I79_017439, Triosephosphate isomerase, Cricetulus griseus

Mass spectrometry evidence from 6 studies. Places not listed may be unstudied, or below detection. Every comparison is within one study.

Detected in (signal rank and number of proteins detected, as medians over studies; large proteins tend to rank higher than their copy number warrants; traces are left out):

• CHO-K1 cells; rank 280 of 2700 (4 studies, 75 to 610)
• CHO-K1GS cells; rank 860 of 4700 (1 study)

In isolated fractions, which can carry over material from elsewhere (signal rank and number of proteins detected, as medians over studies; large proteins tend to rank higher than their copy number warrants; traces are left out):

• CHO cells, culture medium; rank 64 of 1400 (1 study)
• CHO cells, subcellular fractions pooled; rank 290 of 4600 (1 study)